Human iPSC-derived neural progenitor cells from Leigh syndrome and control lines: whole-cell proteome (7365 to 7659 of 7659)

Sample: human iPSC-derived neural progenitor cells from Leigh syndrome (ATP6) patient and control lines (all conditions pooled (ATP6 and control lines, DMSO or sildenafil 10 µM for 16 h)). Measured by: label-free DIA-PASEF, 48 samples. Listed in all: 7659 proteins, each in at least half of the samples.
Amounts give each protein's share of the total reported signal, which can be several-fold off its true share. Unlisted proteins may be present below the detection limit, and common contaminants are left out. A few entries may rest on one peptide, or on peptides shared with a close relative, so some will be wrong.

- AREL1 – Apoptosis-resistant E3 ubiquitin protein ligase 1 [O15033]; 4.5 ppm, found in 47 of 48
- MSRA – Mitochondrial peptide methionine sulfoxide reductase [Q9UJ68]; 4.5 ppm
- WNT5A – Protein Wnt-5a [P41221]; 4.5 ppm, found in 47 of 48
- CCSER2 – Serine-rich coiled-coil domain-containing protein 2 [Q9H7U1]; 4.5 ppm, found in 45 of 48
- PRODH – Proline dehydrogenase 1, mitochondrial [O43272]; 4.5 ppm, found in 33 of 48
- CDR2L – Cerebellar degeneration-related protein 2-like [Q86X02]; 4.5 ppm
- NCR3LG1 – Natural cytotoxicity triggering receptor 3 ligand 1 [Q68D85]; 4.5 ppm, found in 38 of 48
- RBKS – Ribokinase [Q9H477]; 4.5 ppm, found in 32 of 48
- KCTD3 – BTB/POZ domain-containing protein KCTD3 [Q9Y597]; 4.5 ppm, found in 34 of 48
- MERTK – Tyrosine-protein kinase Mer [Q12866]; 4.5 ppm, found in 37 of 48
- RFXANK – DNA-binding protein RFXANK [O14593]; 4.4 ppm, found in 47 of 48
- GRK6 – G protein-coupled receptor kinase 6 [P43250]; 4.4 ppm, found in 36 of 48
- COX18 – Cytochrome c oxidase assembly protein COX18, mitochondrial [Q8N8Q8]; 4.4 ppm, found in 40 of 48
- ANKRD26 – Ankyrin repeat domain-containing protein 26 [Q9UPS8]; 4.4 ppm, found in 47 of 48
- PDE3A – cGMP-inhibited 3',5'-cyclic phosphodiesterase 3A [Q14432]; 4.4 ppm, found in 34 of 48
- ATF7 – Cyclic AMP-dependent transcription factor ATF-7 [P17544]; 4.4 ppm, found in 28 of 48
- ERO1B – ERO1-like protein beta [Q86YB8]; 4.4 ppm, found in 30 of 48
- ZNF620 – Zinc finger protein 620 [Q6ZNG0]; 4.3 ppm, found in 46 of 48
- TTC12 – Tetratricopeptide repeat protein 12 [Q9H892]; 4.3 ppm, found in 41 of 48
- POU2F1 – POU domain, class 2, transcription factor 1 [P14859]; 4.3 ppm
- PNPLA4 – Patatin-like phospholipase domain-containing protein 4 [P41247]; 4.3 ppm, found in 24 of 48
- NDST2 – Bifunctional heparan sulfate N-deacetylase/N-sulfotransferase 2 [P52849]; 4.3 ppm, found in 37 of 48
- CAMKMT – Calmodulin-lysine N-methyltransferase [Q7Z624]; 4.3 ppm, found in 38 of 48
- CSNK1G2 – Casein kinase I isoform gamma-2 [P78368]; 4.3 ppm, found in 39 of 48
- DNAL4 – Dynein axonemal light chain 4 [O96015]; 4.3 ppm, found in 43 of 48
- SESN2 – Sestrin-2 [P58004]; 4.3 ppm, found in 31 of 48
- OTUD5 – OTU domain-containing protein 5 [Q96G74]; 4.3 ppm, found in 45 of 48
- CHKB – Choline/ethanolamine kinase [Q9Y259]; 4.3 ppm, found in 40 of 48
- SWI5 – DNA repair protein SWI5 homolog [Q1ZZU3]; 4.2 ppm, found in 44 of 48
- NAGLU – Alpha-N-acetylglucosaminidase [P54802]; 4.2 ppm, found in 35 of 48
- DNAJC24 – DnaJ homolog subfamily C member 24 [Q6P3W2]; 4.2 ppm, found in 41 of 48
- NFIL3 – Nuclear factor interleukin-3-regulated protein [Q16649]; 4.2 ppm, found in 45 of 48
- ENTPD4 – Ectonucleoside triphosphate diphosphohydrolase 4 [Q9Y227]; 4.2 ppm, found in 44 of 48
- MTUS1 – Microtubule-associated tumor suppressor 1 [Q9ULD2]; 4.2 ppm, found in 34 of 48
- TMEM87B – Transmembrane protein 87B [Q96K49]; 4.2 ppm, found in 41 of 48
- KLF12 – Krueppel-like factor 12 [Q9Y4X4]; 4.2 ppm, found in 40 of 48
- C7orf25 – UPF0415 protein C7orf25 [Q9BPX7]; 4.1 ppm, found in 30 of 48
- ZNF526 – Zinc finger protein 526 [Q8TF50]; 4.1 ppm, found in 43 of 48
- RNF11 – RING finger protein 11 [Q9Y3C5]; 4.1 ppm, found in 46 of 48
- OCC1 – Overexpressed in colon carcinoma 1 protein [Q8TAD7]; 4.1 ppm, found in 46 of 48
- ZCCHC7 – Zinc finger CCHC domain-containing protein 7 [Q8N3Z6]; 4.1 ppm
- SKAP2 – Src kinase-associated phosphoprotein 2 [O75563]; 4.1 ppm, found in 28 of 48
- CPEB4 – Cytoplasmic polyadenylation element-binding protein 4 [Q17RY0]; 4.1 ppm, found in 42 of 48
- CNN1 – Calponin-1 [P51911]; 4.1 ppm, found in 33 of 48
- RADX – RPA-related protein RADX [Q6NSI4]; 4.1 ppm, found in 37 of 48
- SRCIN1 – SRC kinase signaling inhibitor 1 [Q9C0H9]; 4.1 ppm, found in 39 of 48
- HPS6 – BLOC-2 complex member HPS6 [Q86YV9]; 4.1 ppm, found in 39 of 48
- AFG1L – AFG1-like ATPase [Q8WV93]; 4.1 ppm, found in 45 of 48
- RALYL – RNA-binding Raly-like protein [Q86SE5]; 4.1 ppm, found in 38 of 48
- ISCA2 – Iron-sulfur cluster assembly 2 homolog, mitochondrial [Q86U28]; 4 ppm, found in 28 of 48
- SPRYD3 – SPRY domain-containing protein 3 [Q8NCJ5]; 4 ppm, found in 45 of 48
- SMAD1 – Mothers against decapentaplegic homolog 1 [Q15797]; 4 ppm, found in 44 of 48
- EOGT – EGF domain-specific O-linked N-acetylglucosamine transferase [Q5NDL2]; 4 ppm, found in 41 of 48
- SPIDR – DNA repair-scaffolding protein [Q14159]; 4 ppm, found in 47 of 48
- RHBDD2 – Rhomboid domain-containing protein 2 [Q6NTF9]; 4 ppm, found in 37 of 48
- NPRL2 – GATOR1 complex protein NPRL2 [Q8WTW4]; 4 ppm, found in 34 of 48
- MKRN1 – E3 ubiquitin-protein ligase makorin-1 [Q9UHC7]; 4 ppm, found in 43 of 48
- HMX3 – Homeobox protein HMX3 [A6NHT5]; 4 ppm, found in 30 of 48
- NFKBIB – NF-kappa-B inhibitor beta [Q15653]; 3.9 ppm, found in 45 of 48
- CFAP251 – Cilia- and flagella-associated protein 251 [Q8TBY9]; 3.9 ppm, found in 31 of 48
- MAPK8IP2 – C-Jun-amino-terminal kinase-interacting protein 2 [Q13387]; 3.9 ppm, found in 43 of 48
- NFATC1 – Nuclear factor of activated T-cells, cytoplasmic 1 [O95644]; 3.9 ppm, found in 27 of 48
- PKHD1 – Fibrocystin [P08F94]; 3.9 ppm, found in 38 of 48
- TMEM222 – Transmembrane protein 222 [Q9H0R3]; 3.9 ppm, found in 33 of 48
- GALNT11 – Polypeptide N-acetylgalactosaminyltransferase 11 [Q8NCW6]; 3.9 ppm, found in 41 of 48
- RIMS3 – Regulating synaptic membrane exocytosis protein 3 [Q9UJD0]; 3.9 ppm, found in 32 of 48
- DGKZ – Diacylglycerol kinase zeta [Q13574]; 3.9 ppm, found in 41 of 48
- AP4M1 – AP-4 complex subunit mu-1 [O00189]; 3.8 ppm, found in 41 of 48
- MB21D2 – Nucleotidyltransferase MB21D2 [Q8IYB1]; 3.8 ppm, found in 39 of 48
- AGPAT2 – 1-acyl-sn-glycerol-3-phosphate acyltransferase beta [O15120]; 3.8 ppm, found in 36 of 48
- SPTB – Spectrin beta chain, erythrocytic [P11277]; 3.8 ppm, found in 33 of 48
- RAB39A – Ras-related protein Rab-39A [Q14964]; 3.8 ppm, found in 35 of 48
- LONRF2 – LON peptidase N-terminal domain and RING finger protein 2 [Q1L5Z9]; 3.8 ppm, found in 37 of 48
- ASTN1 – Astrotactin-1 [O14525]; 3.8 ppm, found in 39 of 48
- CD55 – Complement decay-accelerating factor [P08174]; 3.8 ppm, found in 30 of 48
- AZI2 – 5-azacytidine-induced protein 2 [Q9H6S1]; 3.8 ppm, found in 37 of 48
- SLC25A40 – Mitochondrial glutathione transporter SLC25A40 [Q8TBP6]; 3.8 ppm, found in 42 of 48
- ESCO1 – N-acetyltransferase ESCO1 [Q5FWF5]; 3.8 ppm, found in 45 of 48
- NSG1 – Neuronal vesicle trafficking-associated protein 1 [P42857]; 3.8 ppm, found in 43 of 48
- PTPRG – Receptor-type tyrosine-protein phosphatase gamma [P23470]; 3.8 ppm, found in 40 of 48
- OPHN1 – Oligophrenin-1 [O60890]; 3.7 ppm, found in 47 of 48
- ETV6 – Transcription factor ETV6 [P41212]; 3.7 ppm, found in 31 of 48
- CDK2AP2 – Cyclin-dependent kinase 2-associated protein 2 [O75956]; 3.7 ppm, found in 26 of 48
- DEAF1 – Deformed epidermal autoregulatory factor 1 homolog [O75398]; 3.7 ppm, found in 37 of 48
- TMEM41B – Transmembrane protein 41B [Q5BJD5]; 3.7 ppm
- USP32 – Ubiquitin carboxyl-terminal hydrolase 32 [Q8NFA0]; 3.7 ppm, found in 44 of 48
- SLC39A1 – Zinc transporter ZIP1 [Q9NY26]; 3.7 ppm, found in 29 of 48
- AKIRIN2 – Akirin-2 [Q53H80]; 3.7 ppm, found in 33 of 48
- CASP8AP2 – CASP8-associated protein 2 [Q9UKL3]; 3.7 ppm, found in 47 of 48
- USP54 – Ubiquitin carboxyl-terminal hydrolase 54 [Q70EL1]; 3.7 ppm, found in 45 of 48
- GTF3A – Transcription factor IIIA [Q92664]; 3.7 ppm, found in 45 of 48
- SLITRK2 – SLIT and NTRK-like protein 2 [Q9H156]; 3.7 ppm, found in 26 of 48
- B3GALT6 – Beta-1,3-galactosyltransferase 6 [Q96L58]; 3.7 ppm, found in 27 of 48
- ZNF845 – Zinc finger protein 845 [Q96IR2]; 3.7 ppm, found in 46 of 48
- PTRH1 – Peptidyl-tRNA hydrolase [Q86Y79]; 3.6 ppm, found in 37 of 48
- SLC35A1 – CMP-sialic acid transporter [P78382]; 3.6 ppm, found in 46 of 48
- FZD10 – Frizzled-10 [Q9ULW2]; 3.6 ppm, found in 28 of 48
- CSPP1 – Centrosome and spindle pole-associated protein 1 [Q1MSJ5]; 3.6 ppm, found in 35 of 48
- EFCAB2 – Dynein regulatory complex protein 8 [Q5VUJ9]; 3.5 ppm, found in 29 of 48
- FBXL20 – F-box/LRR-repeat protein 20 [Q96IG2]; 3.5 ppm, found in 47 of 48
- KIAA1549L – UPF0606 protein KIAA1549L [Q6ZVL6]; 3.5 ppm, found in 45 of 48
- MYO9A – Unconventional myosin-IXa [B2RTY4]; 3.5 ppm, found in 36 of 48
- MYNN – Myoneurin [Q9NPC7]; 3.5 ppm, found in 27 of 48
- STARD10 – START domain-containing protein 10 [Q9Y365]; 3.5 ppm, found in 35 of 48
- CHPT1 – Cholinephosphotransferase 1 [Q8WUD6]; 3.5 ppm, found in 45 of 48
- CIR1 – Corepressor interacting with RBPJ 1 [Q86X95]; 3.5 ppm, found in 41 of 48
- GRIK3 – Glutamate receptor ionotropic, kainate 3 [Q13003]; 3.5 ppm, found in 30 of 48
- CACNB3 – Voltage-dependent L-type calcium channel subunit beta-3 [P54284]; 3.4 ppm, found in 44 of 48
- KBTBD4 – Kelch repeat and BTB domain-containing protein 4 [Q9NVX7]; 3.4 ppm, found in 45 of 48
- ZFP82 – Zinc finger protein 82 homolog [Q8N141]; 3.4 ppm, found in 33 of 48
- LRRC8B – Volume-regulated anion channel subunit LRRC8B [Q6P9F7]; 3.4 ppm, found in 45 of 48
- CENPL – Centromere protein L [Q8N0S6]; 3.4 ppm, found in 36 of 48
- WDR27 – WD repeat-containing protein 27 [A2RRH5]; 3.4 ppm, found in 38 of 48
- ZNF41 – Zinc finger protein 41 [P51814]; 3.4 ppm, found in 26 of 48
- FAHD2B – Oxaloacetate tautomerase FAHD2B, mitochondrial [Q6P2I3]; 3.4 ppm, found in 39 of 48
- DCAF12 – DDB1- and CUL4-associated factor 12 [Q5T6F0]; 3.4 ppm, found in 33 of 48
- RDH10 – Retinol dehydrogenase 10 [Q8IZV5]; 3.4 ppm, found in 26 of 48
- OGFOD2 – 2-oxoglutarate and iron-dependent oxygenase domain-containing protein 2 [Q6N063]; 3.4 ppm, found in 43 of 48
- KAT6B – Histone acetyltransferase KAT6B [Q8WYB5]; 3.4 ppm, found in 45 of 48
- KLHL15 – Kelch-like protein 15 [Q96M94]; 3.4 ppm, found in 39 of 48
- GSE1 – Genetic suppressor element 1 [Q14687]; 3.3 ppm, found in 46 of 48
- ADAT1 – tRNA-specific adenosine deaminase 1 [Q9BUB4]; 3.3 ppm, found in 45 of 48
- ZNF503 – Zinc finger protein 503 [Q96F45]; 3.3 ppm, found in 43 of 48
- DIRAS1 – GTP-binding protein Di-Ras1 [O95057]; 3.3 ppm, found in 28 of 48
- AGO4 – Protein argonaute-4 [Q9HCK5]; 3.3 ppm, found in 25 of 48
- DNALI1 – Axonemal dynein light intermediate polypeptide 1 [O14645]; 3.3 ppm, found in 46 of 48
- ZNF551 – Zinc finger protein 551 [Q7Z340]; 3.3 ppm, found in 32 of 48
- ERBB4 – Receptor tyrosine-protein kinase erbB-4 [Q15303]; 3.3 ppm, found in 24 of 48
- PRUNE2 – Protein prune homolog 2 [Q8WUY3]; 3.3 ppm, found in 33 of 48
- SOX4 – Transcription factor SOX-4 [Q06945]; 3.2 ppm, found in 43 of 48
- APOE – Apolipoprotein E [P02649]; 3.2 ppm, found in 32 of 48
- TCF7 – Transcription factor 7 [P36402]; 3.2 ppm, found in 31 of 48
- RNF121 – E3 ubiquitin ligase RNF121 [Q9H920]; 3.2 ppm, found in 33 of 48
- CFAP410 – Cilia- and flagella-associated protein 410 [O43822]; 3.2 ppm, found in 39 of 48
- ATP5MC2 – ATP synthase F(0) complex subunit C2, mitochondrial [Q06055]; 3.2 ppm, found in 43 of 48
- CACNB1 – Voltage-dependent L-type calcium channel subunit beta-1 [Q02641]; 3.2 ppm, found in 35 of 48
- BCL9L – B-cell CLL/lymphoma 9-like protein [Q86UU0]; 3.2 ppm, found in 34 of 48
- SLC17A5 – Sialin [Q9NRA2]; 3.2 ppm, found in 39 of 48
- BTG3 – Protein BTG3 [Q14201]; 3.2 ppm, found in 36 of 48
- HRC – Sarcoplasmic reticulum histidine-rich calcium-binding protein [P23327]; 3.2 ppm, found in 33 of 48
- C14orf119 – Uncharacterized protein C14orf119 [Q9NWQ9]; 3.2 ppm, found in 32 of 48
- SDHD – Succinate dehydrogenase [ubiquinone] cytochrome b small subunit, mitochondrial [O14521]; 3.2 ppm, found in 37 of 48
- CNOT6L – CCR4-NOT transcription complex subunit 6-like [Q96LI5]; 3.2 ppm, found in 28 of 48
- DHRS3 – Short-chain dehydrogenase/reductase 3 [O75911]; 3.2 ppm, found in 26 of 48
- TYW5 – tRNA wybutosine-synthesizing protein 5 [A2RUC4]; 3.1 ppm, found in 24 of 48
- TUBAL3 – Tubulin alpha chain-like 3 [A6NHL2]; 3.1 ppm, found in 28 of 48
- UBE3B – Ubiquitin-protein ligase E3B [Q7Z3V4]; 3.1 ppm, found in 25 of 48
- PTPRD – Receptor-type tyrosine-protein phosphatase delta [P23468]; 3.1 ppm
- HDDC3 – Guanosine-3',5'-bis(diphosphate) 3'-pyrophosphohydrolase MESH1 [Q8N4P3]; 3.1 ppm, found in 45 of 48
- UVSSA – UV-stimulated scaffold protein A [Q2YD98]; 3.1 ppm, found in 43 of 48
- ZNF850 – Zinc finger protein 850 [A8MQ14]; 3.1 ppm, found in 46 of 48
- SLC19A1 – Reduced folate transporter [P41440]; 3.1 ppm, found in 25 of 48
- PRKCQ – Protein kinase C theta type [Q04759]; 3.1 ppm, found in 28 of 48
- CCDC126 – Coiled-coil domain-containing protein 126 [Q96EE4]; 3 ppm, found in 39 of 48
- ANKRD36 – Ankyrin repeat domain-containing protein 36A [A6QL64]; 3 ppm, found in 27 of 48
- SRPX – Sushi repeat-containing protein SRPX [P78539]; 3 ppm, found in 34 of 48
- CCDC61 – Centrosomal protein CCDC61 [Q9Y6R9]; 3 ppm, found in 39 of 48
- SEMA3A – Semaphorin-3A [Q14563]; 3 ppm, found in 26 of 48
- CCDC178 – Coiled-coil domain-containing protein 178 [Q5BJE1]; 3 ppm, found in 28 of 48
- RRAS – Ras-related protein R-Ras [P10301]; 3 ppm, found in 35 of 48
- PALB2 – Partner and localizer of BRCA2 [Q86YC2]; 3 ppm, found in 44 of 48
- NR2F6 – Nuclear receptor subfamily 2 group F member 6 [P10588]; 3 ppm, found in 38 of 48
- IFNGR1 – Interferon gamma receptor 1 [P15260]; 3 ppm, found in 28 of 48
- CUL7 – Cullin-7 [Q14999]; 3 ppm, found in 41 of 48
- LOXL3 – Lysyl oxidase homolog 3 [P58215]; 2.9 ppm, found in 26 of 48
- HCFC2 – Host cell factor 2 [Q9Y5Z7]; 2.9 ppm, found in 43 of 48
- CGRRF1 – Cell growth regulator with RING finger domain protein 1 [Q99675]; 2.9 ppm, found in 45 of 48
- ZNF12 – Zinc finger protein 12 [P17014]; 2.9 ppm, found in 44 of 48
- ZNHIT1 – Zinc finger HIT domain-containing protein 1 [O43257]; 2.9 ppm, found in 38 of 48
- SERPINA12 – Serpin A12 [Q8IW75]; 2.9 ppm, found in 37 of 48
- CPNE8 – Copine-8 [Q86YQ8]; 2.8 ppm, found in 28 of 48
- TXNRD3 – Thioredoxin reductase 3 [Q86VQ6]; 2.8 ppm, found in 42 of 48
- RNF7 – RING-box protein 2 [Q9UBF6]; 2.8 ppm, found in 33 of 48
- PLIN2 – Perilipin-2 [Q99541]; 2.7 ppm, found in 29 of 48
- VRK2 – Serine/threonine-protein kinase VRK2 [Q86Y07]; 2.7 ppm, found in 30 of 48
- THUMPD2 – U6 snRNA (guanine-N(2))-methyltransferase THUMPD2 [Q9BTF0]; 2.7 ppm, found in 38 of 48
- TMEM248 – Transmembrane protein 248 [Q9NWD8]; 2.7 ppm, found in 37 of 48
- NRXN3; 2.7 ppm, found in 33 of 48
- FAM3A – Protein FAM3A [P98173]; 2.7 ppm, found in 25 of 48
- SNTB1 – Beta-1-syntrophin [Q13884]; 2.7 ppm, found in 28 of 48
- MAST3 – Microtubule-associated serine/threonine-protein kinase 3 [O60307]; 2.7 ppm, found in 38 of 48
- PRIMPOL – DNA-directed primase/polymerase protein [Q96LW4]; 2.7 ppm, found in 30 of 48
- SLC4A10 – Sodium-driven chloride bicarbonate exchanger [Q6U841]; 2.6 ppm, found in 37 of 48
- STX3 – Syntaxin-3 [Q13277]; 2.6 ppm, found in 27 of 48
- ZNF737 – Zinc finger protein 737 [O75373]; 2.6 ppm, found in 28 of 48
- CKM – Creatine kinase M-type [P06732]; 2.6 ppm, found in 25 of 48
- ZNF397 – Zinc finger protein 397 [Q8NF99]; 2.6 ppm, found in 42 of 48
- IL1RAP – Interleukin-1 receptor accessory protein [Q9NPH3]; 2.6 ppm, found in 29 of 48
- KAZN – Kazrin [Q674X7]; 2.6 ppm, found in 28 of 48
- MAPK10 – Mitogen-activated protein kinase 10 [P53779]; 2.6 ppm, found in 26 of 48
- CCPG1 – Cell cycle progression protein 1 [Q9ULG6]; 2.6 ppm, found in 38 of 48
- TSHZ1 – Teashirt homolog 1 [Q6ZSZ6]; 2.6 ppm, found in 37 of 48
- TIMM23 – Mitochondrial import inner membrane translocase subunit Tim23 [O14925]; 2.6 ppm, found in 30 of 48
- PHTF1 – Protein PHTF1 [Q9UMS5]; 2.6 ppm, found in 34 of 48
- NKX6-1 – Homeobox protein Nkx-6.1 [P78426]; 2.5 ppm, found in 24 of 48
- ZNF501 – Zinc finger protein 501 [Q96CX3]; 2.5 ppm, found in 30 of 48
- ARHGAP31 – Rho GTPase-activating protein 31 [Q2M1Z3]; 2.5 ppm, found in 26 of 48
- ST8SIA4 – CMP-N-acetylneuraminate-poly-alpha-2,8-sialyltransferase [Q92187]; 2.5 ppm, found in 32 of 48
- LIPT2 – Octanoyl-[acyl-carrier-protein]:protein N-octanoyltransferase LIPT2, mitochondrial [A6NK58]; 2.5 ppm, found in 30 of 48
- CDH8 – Cadherin-8 [P55286]; 2.5 ppm, found in 30 of 48
- ZNF124 – Zinc finger protein 124 [Q15973]; 2.5 ppm, found in 42 of 48
- SLC25A21 – Mitochondrial 2-oxodicarboxylate carrier [Q9BQT8]; 2.5 ppm, found in 35 of 48
- STK11IP – Serine/threonine-protein kinase 11-interacting protein [Q8N1F8]; 2.5 ppm, found in 32 of 48
- MAP2K5 – Dual specificity mitogen-activated protein kinase kinase 5 [Q13163]; 2.5 ppm, found in 32 of 48
- ZSCAN5A – Zinc finger and SCAN domain-containing protein 5A [Q9BUG6]; 2.4 ppm, found in 36 of 48
- KATNBL1 – KATNB1-like protein 1 [Q9H079]; 2.4 ppm, found in 45 of 48
- PRDM8 – PR domain zinc finger protein 8 [Q9NQV8]; 2.4 ppm, found in 38 of 48
- GRK5 – G protein-coupled receptor kinase 5 [P34947]; 2.4 ppm, found in 27 of 48
- RARA – Retinoic acid receptor alpha [P10276]; 2.4 ppm, found in 32 of 48
- KLHL13 – Kelch-like protein 13 [Q9P2N7]; 2.4 ppm, found in 27 of 48
- ZC3H12C – Probable ribonuclease ZC3H12C [Q9C0D7]; 2.4 ppm, found in 34 of 48
- CRY1 – Cryptochrome-1 [Q16526]; 2.4 ppm, found in 24 of 48
- VLDLR – Very low-density lipoprotein receptor [P98155]; 2.4 ppm, found in 37 of 48
- CEP68 – Centrosomal protein of 68 kDa [Q76N32]; 2.3 ppm, found in 33 of 48
- MMP2 – 72 kDa type IV collagenase [P08253]; 2.3 ppm, found in 27 of 48
- SHOC1 – Protein shortage in chiasmata 1 ortholog [Q5VXU9]; 2.3 ppm, found in 41 of 48
- KCNAB2 – Voltage-gated potassium channel subunit beta-2 [Q13303]; 2.3 ppm, found in 31 of 48
- TOR2A; 2.3 ppm, found in 32 of 48
- CXCR4 – C-X-C chemokine receptor type 4 [P61073]; 2.3 ppm, found in 36 of 48
- CERCAM – Inactive glycosyltransferase 25 family member 3 [Q5T4B2]; 2.2 ppm, found in 44 of 48
- TOPORS – E3 ubiquitin-protein ligase Topors [Q9NS56]; 2.2 ppm, found in 46 of 48
- ARHGEF10L – Rho guanine nucleotide exchange factor 10-like protein [Q9HCE6]; 2.2 ppm, found in 26 of 48
- ID3 – DNA-binding protein inhibitor ID-3 [Q02535]; 2.2 ppm, found in 31 of 48
- PDLIM2 – PDZ and LIM domain protein 2 [Q96JY6]; 2.2 ppm, found in 25 of 48
- BMT2; 2.2 ppm, found in 43 of 48
- FREM2 – FRAS1-related extracellular matrix protein 2 [Q5SZK8]; 2.2 ppm, found in 37 of 48
- ZNF773 – Zinc finger protein 773 [Q6PK81]; 2.2 ppm, found in 27 of 48
- SETD9 – SET domain-containing protein 9 [Q8NE22]; 2.2 ppm, found in 34 of 48
- HARBI1 – Putative nuclease HARBI1 [Q96MB7]; 2.1 ppm, found in 37 of 48
- CD86 – T-lymphocyte activation antigen CD86 [P42081]; 2.1 ppm, found in 26 of 48
- TRO – Trophinin [Q12816]; 2.1 ppm, found in 36 of 48
- ZNRF1 – E3 ubiquitin-protein ligase ZNRF1 [Q8ND25]; 2.1 ppm, found in 35 of 48
- ENOX2 – Ecto-NOX disulfide-thiol exchanger 2 [Q16206]; 2.1 ppm, found in 27 of 48
- EPB41L4A – Band 4.1-like protein 4A [Q9HCS5]; 2.1 ppm, found in 32 of 48
- CADM3 – Cell adhesion molecule 3 [Q8N126]; 2.1 ppm, found in 29 of 48
- TTPAL – Alpha-tocopherol transfer protein-like [Q9BTX7]; 2.1 ppm, found in 32 of 48
- MYO1D – Unconventional myosin-Id [O94832]; 2.1 ppm, found in 29 of 48
- CPT1C – Palmitoyl thioesterase CPT1C [Q8TCG5]; 2.1 ppm, found in 27 of 48
- KIAA1328 – Protein hinderin [Q86T90]; 2 ppm, found in 25 of 48
- TEDC2 – Tubulin epsilon and delta complex protein 2 [Q7L2K0]; 2 ppm, found in 33 of 48
- NUDT16 – U8 snoRNA-decapping enzyme [Q96DE0]; 2 ppm, found in 30 of 48
- RBPMS – RNA-binding protein with multiple splicing [Q93062]; 2 ppm, found in 39 of 48
- ARL13B – ADP-ribosylation factor-like protein 13B [Q3SXY8]; 2 ppm, found in 35 of 48
- CASZ1 – Zinc finger protein castor homolog 1 [Q86V15]; 2 ppm, found in 27 of 48
- VPS37D – Vacuolar protein sorting-associated protein 37D [Q86XT2]; 1.8 ppm, found in 31 of 48
- CNTROB – Centrobin [Q8N137]; 1.8 ppm, found in 38 of 48
- GREB1L – GREB1-like protein [Q9C091]; 1.8 ppm, found in 29 of 48
- IFITM3 – Interferon-induced transmembrane protein 3 [Q01628]; 1.7 ppm, found in 35 of 48
- CMTR2 – Cap-specific mRNA (nucleoside-2'-O-)-methyltransferase 2 [Q8IYT2]; 1.7 ppm, found in 28 of 48
- UBE2W – Ubiquitin-conjugating enzyme E2 W [Q96B02]; 1.7 ppm, found in 34 of 48
- TMEM59 – Transmembrane protein 59 [Q9BXS4]; 1.7 ppm, found in 39 of 48
- ZFAT – Zinc finger protein ZFAT [Q9P243]; 1.7 ppm, found in 34 of 48
- ZNF275 – Zinc finger protein 275 [Q9NSD4]; 1.7 ppm, found in 33 of 48
- REM2 – GTP-binding protein REM 2 [Q8IYK8]; 1.7 ppm, found in 25 of 48
- HMCN1 – Hemicentin-1 [Q96RW7]; 1.6 ppm, found in 25 of 48
- PMS2P11 – Putative postmeiotic segregation increased 2-like protein 11 [Q13670]; 1.6 ppm, found in 26 of 48
- BID – BH3-interacting domain death agonist [P55957]; 1.6 ppm, found in 35 of 48
- SORCS1 – VPS10 domain-containing receptor SorCS1 [Q8WY21]; 1.6 ppm, found in 29 of 48
- ASB6 – Ankyrin repeat and SOCS box protein 6 [Q9NWX5]; 1.6 ppm, found in 38 of 48
- STK35 – Serine/threonine-protein kinase 35 [Q8TDR2]; 1.6 ppm, found in 31 of 48
- PGBD1 – PiggyBac transposable element-derived protein 1 [Q96JS3]; 1.6 ppm, found in 45 of 48
- ZNF675 – Zinc finger protein 675 [Q8TD23]; 1.6 ppm, found in 28 of 48
- EFCAB6 – EF-hand calcium-binding domain-containing protein 6 [Q5THR3]; 1.5 ppm, found in 33 of 48
- SKOR1 – SKI family transcriptional corepressor 1 [P84550]; 1.5 ppm, found in 25 of 48
- EIF3C – Eukaryotic translation initiation factor 3 subunit C [Q99613]; 1.5 ppm, found in 30 of 48
- LPCAT2 – Lysophosphatidylcholine acyltransferase 2 [Q7L5N7]; 1.5 ppm, found in 31 of 48
- DIAPH3 – Protein diaphanous homolog 3 [Q9NSV4]; 1.4 ppm, found in 24 of 48
- MGST3 – Glutathione S-transferase 3, mitochondrial [O14880]; 1.4 ppm, found in 28 of 48
- SPOCD1 – SPOC domain-containing protein 1 [Q6ZMY3]; 1.3 ppm, found in 30 of 48
- ELAPOR2 – Endosome/lysosome-associated apoptosis and autophagy regulator family member 2 [A8MWY0]; 1.3 ppm, found in 27 of 48
- PRKCE – Protein kinase C epsilon type [Q02156]; 1.3 ppm, found in 36 of 48
- PLEKHB2 – Pleckstrin homology domain-containing family B member 2 [Q96CS7]; 1.3 ppm, found in 36 of 48
- ZFP2 – Zinc finger protein ZFP2 [Q6ZN57]; 1.2 ppm, found in 26 of 48
- ARNTL2; 1.2 ppm, found in 36 of 48
- ITGB5 – Integrin beta-5 [P18084]; 1.2 ppm, found in 27 of 48
- PABIR2 – PABIR family member 2 [Q7Z309]; 1.2 ppm, found in 24 of 48
- SCLT1 – Sodium channel and clathrin linker 1 [Q96NL6]; 1.1 ppm, found in 32 of 48
- CEBPB – CCAAT/enhancer-binding protein beta [P17676]; 1.1 ppm, found in 36 of 48
- ZNF614 – Zinc finger protein 614 [Q8N883]; 1 ppm, found in 27 of 48
- NUDT8 – Mitochondrial coenzyme A diphosphatase NUDT8 [Q8WV74]; 1 ppm, found in 24 of 48
- SYNGAP1 – Ras/Rap GTPase-activating protein SynGAP [Q96PV0]; 1 ppm, found in 29 of 48
- IGFBP5 – Insulin-like growth factor-binding protein 5 [P24593]; 0.99 ppm, found in 28 of 48
- RASSF4 – Ras association domain-containing protein 4 [Q9H2L5]; 0.97 ppm, found in 34 of 48
- FRAS1 – Extracellular matrix organizing protein FRAS1 [Q86XX4]; 0.97 ppm, found in 38 of 48
- ITGB1BP1 – Integrin beta-1-binding protein 1 [O14713]; 0.97 ppm, found in 25 of 48
- SLIT2 – Slit homolog 2 protein [O94813]; 0.96 ppm, found in 32 of 48
- ZNF805 – Zinc finger protein 805 [Q5CZA5]; 0.9 ppm, found in 25 of 48
- SH2D5 – SH2 domain-containing protein 5 [Q6ZV89]; 0.9 ppm, found in 37 of 48
- SLC29A2 – Equilibrative nucleoside transporter 2 [Q14542]; 0.85 ppm, found in 31 of 48
- PLCB1 – 1-phosphatidylinositol 4,5-bisphosphate phosphodiesterase beta-1 [Q9NQ66]; 0.83 ppm, found in 29 of 48
- NOMO1 – BOS complex subunit NOMO1 [Q15155]; 0.8 ppm, found in 37 of 48
- TTLL5 – Tubulin polyglutamylase TTLL5 [Q6EMB2]; 0.78 ppm, found in 30 of 48
- HIGD2A – HIG1 domain family member 2A, mitochondrial [Q9BW72]; 0.76 ppm, found in 24 of 48
- HMGN3 – High mobility group nucleosome-binding domain-containing protein 3 [Q15651]; 0.7 ppm, found in 28 of 48
- ZFYVE27 – Protrudin [Q5T4F4]; 0.56 ppm, found in 31 of 48